Title: Small molecules in unstimulated mouse bone marrow-derived macrophages, reversed-phase negative-ion LC-MS

Bone marrow cells from mice were differentiated into macrophages over about a week in medium containing M-CSF from L929 cell supernatant and fetal bovine serum. These are the untreated control cells from a study of how macrophages metabolize bacteria they have engulfed. Metabolites were extracted from cell pellets and measured by reversed-phase LC-MS in negative-ion mode, which favours acids, phosphorylated compounds and fatty acids.

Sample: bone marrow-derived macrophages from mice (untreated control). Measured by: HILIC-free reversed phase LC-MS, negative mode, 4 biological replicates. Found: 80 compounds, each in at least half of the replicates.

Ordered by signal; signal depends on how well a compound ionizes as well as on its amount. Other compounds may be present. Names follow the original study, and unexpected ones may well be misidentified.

Metabolite	Detected in
Palmitic acid	4/4
Phosphate	4/4
Stearic acid	4/4
Oleic acid	4/4
Pyrophosphate	4/4
FA 20:4	4/4
N-Acetylneuraminic acid	4/4
Docosapentaenoic acid	4/4
Docosahexaenoic acid	4/4
Myristic acid	4/4
Lauric acid	4/4
Dihomo-gamma-linolenic acid	4/4
Linoleic acid	4/4
Taurine	4/4
Citric acid	4/4
EPA	4/4
Inosine	4/4
IDP	4/4
Caprylic acid	4/4
N-Glycolylneuraminic acid	4/4
Aspartic acid	4/4
5-Oxoproline	4/4
Phosphoethanolamine	4/4
Adenine	4/4
Malic acid	4/4
Glutathione	4/4
Adenosine	4/4
Lactic acid	4/4
Ribose 1-phosphate	4/4
N-Formylkynurenine	4/4
Pyruvic acid	4/4
Caproic acid	4/4
UDP-N-acetylglucosamine	4/4
FA 14:1	4/4
AMP	4/4
ADP	4/4
Xanthine	4/4
Glycine	4/4
CMP-N-acetylneuraminic acid	4/4
UDP-glucose	4/4
GMP	4/4
Uric acid	4/4
Serine	4/4
2-Phosphoglyceric acid or 3-Phosphoglyceric acid	4/4
UMP	4/4
Glucose	4/4
Indole-3-acetaldehyde	4/4
UDP	4/4
Tyrosine	4/4
Hexose phosphate	4/4
2-Hydroxyglutaric acid or Citramalic acid	4/4
Glycerol 3-phosphate	4/4
Succinic acid	4/4
2-Aminomuconic acid	4/4
Itaconic acid	4/4
Asparagine	4/4
S1P	4/4
Glutathione disulfide	4/4
Phosphocreatine	4/4
Sugar alcohol	4/4
Fumaric acid	4/4
Hypoxanthine	4/4
Dehydroascorbic acid	4/4
S-Glutathionylcysteine	4/4
IMP	4/4
Phosphoenolpyruvic acid	4/4
2-Oxoglutaric acid	4/4
Maltose or Sucrose	4/4
GDP	4/4
Pentose	4/4
Ascorbic acid	4/4
Cystine	4/4
Hypotaurine	4/4
PRPP	4/4
Cysteic acid	4/4
ADP-ribose	4/4
Fructose 1,6-bisphosphate	3/4
Sedoheptulose 1-phosphate	4/4
Pentitol	4/4
Glyceraldehyde 3-phosphate or Dihydroxyacetone phosphate	2/4

Long-chain free fatty acids such as palmitic, stearic and oleic acid lead the list, together with inorganic phosphate. This reflects how readily these anions ionize as much as how much of each is present. Both N-acetyl- and N-glycolylneuraminic acid are detected, consistent with mouse cells, which can make the glycolyl form of sialic acid.